erpA (Iron-sulfur cluster insertion protein ErpA), Escherichia coli

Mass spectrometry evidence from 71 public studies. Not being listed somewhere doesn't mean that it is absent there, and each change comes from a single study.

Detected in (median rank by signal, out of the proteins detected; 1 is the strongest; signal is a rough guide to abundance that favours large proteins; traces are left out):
* biofilm — #410 of 2400 (1 study)
* cultured cells — #560 of 1700 (62 studies, middle half 400 to 710)
* cultured cells (Escherichia coli with Escherichia virus T7) — #730 of 2700 (1 study)
* cultured cells (Escherichia coli with Piromyces finnis) — #560 of 1600 (1 study)
* cultured cells (Escherichia coli with Eggerthella lenta) — #670 of 1300 (1 study)
* cultured cells (Escherichia coli with Escherichia phage hildybeyeler) — #910 of 2400 (1 study)
* adhered cells — #700 of 1000 (1 study)

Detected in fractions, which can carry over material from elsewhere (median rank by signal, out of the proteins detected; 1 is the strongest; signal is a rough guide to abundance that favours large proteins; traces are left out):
* cultured cells, soluble fraction — #540 of 2100 (1 study)
* cultured cells, insoluble fraction — #550 of 2000 (2 studies, 520 to 570)

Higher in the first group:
* aerobic vs anaerobic growth, wild type — uropathogenic Escherichia coli CFT073 cells grown in MOPS glucose minimal medium — 1.9x (n=3)
* 90 min outgrowth vs stationary phase (0 min) — Escherichia coli K-12 cells growing in LB — 3.3x (n=2)
* miaA deletion vs wild type — extraintestinal pathogenic Escherichia coli strain UTI89 grown in LB to mid-log phase — 1.7x (n=3)
* exponential phase vs lag phase — Escherichia coli K-12 DH5α cells grown in M9LB medium — 1.4x (n=3)
* exponential phase vs lag phase — OOPS interphase (protein-RNA adducts) from UV-cross-linked Escherichia coli K-12 DH5α cells grown in M9LB medium — 1.6x (n=3)
* nitroxoline-resistant mutant M1 vs wild type — Escherichia coli ATCC 25922 grown to early stationary phase in Mueller-Hinton broth — 2.8x (n=4)
* nitroxoline-resistant mutant M10 vs wild type — Escherichia coli ATCC 25922 grown to early stationary phase in Mueller-Hinton broth — 1.8x (n=4)
* lon E240K suppressor vs rnpA49 parent, both at 40 C — Escherichia coli K-12 MG1655 cultures — 1.3x (n=2)
* 5x rnpA49 amplification vs rnpA49 parent, both at 40 C — Escherichia coli K-12 MG1655 cultures — 1.4x (n=2)

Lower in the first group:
* dnaKJ deletion vs wild type — Escherichia coli MG1655 cells grown in LB — 2.8x (n=2)
* periplasmic hGH production (DsbA signal peptide) vs empty vector — Escherichia coli W3110 Δrha cells carrying a rhamnose-inducible expression vector, grown in LB — 2.9x (n=3)
* periplasmic hGH production (OmpA signal peptide) vs empty vector — Escherichia coli W3110 Δrha cells carrying a rhamnose-inducible expression vector, grown in LB — 3.1x (n=3)
* periplasmic hGH production (PhoA signal peptide) vs empty vector — Escherichia coli W3110 Δrha cells carrying a rhamnose-inducible expression vector, grown in LB — 5.5x (n=3)
* fur deletion vs wild type, anaerobic growth — uropathogenic Escherichia coli CFT073 cells grown in MOPS glucose minimal medium — 1.5x (n=3)
* fur deletion vs wild type, anaerobic growth — Escherichia coli K-12 MG1655 cells grown in MOPS glucose minimal medium — 2.3x (n=3)
* fur deletion vs wild type, aerobic growth — Escherichia coli K-12 MG1655 cells grown in MOPS glucose minimal medium — 1.9x (n=3)
* early stationary phase vs exponential phase — Escherichia coli K-12 DH5α cells grown in M9LB medium — 3.8x (n=3)
* early stationary phase vs exponential phase — OOPS interphase (protein-RNA adducts) from UV-cross-linked Escherichia coli K-12 DH5α cells grown in M9LB medium — 1.9x (n=3)
* hfq deletion vs wild type — Escherichia coli K-12 MG1655 cells grown in Gutnick minimal medium and nitrogen-starved for 24 h — 1.7x (n=3)
* 2,2'-dipyridyl (iron chelation) vs no chelator, in tusA deletion — Escherichia coli BW25113 cells grown anaerobically in LB with nitrate — 2x (n=3)

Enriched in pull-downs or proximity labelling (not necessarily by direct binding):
* probe A-PM-P2 50 µM vs DMSO — probe-labelled Escherichia coli K-12 cells, avidin pull-down — 2.8x (n=4)
* probe 1 (100 µM) vs DMSO — Escherichia coli cultures labelled with lipoic acid probe and enriched on avidin beads — 2.4x (n=4)

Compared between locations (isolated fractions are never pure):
* Tris/Triton X-100-soluble fraction vs Tris-soluble fraction — Escherichia coli K-12 MG1655 cells grown in LB to early stationary phase — quantified only in Tris-soluble (n=3)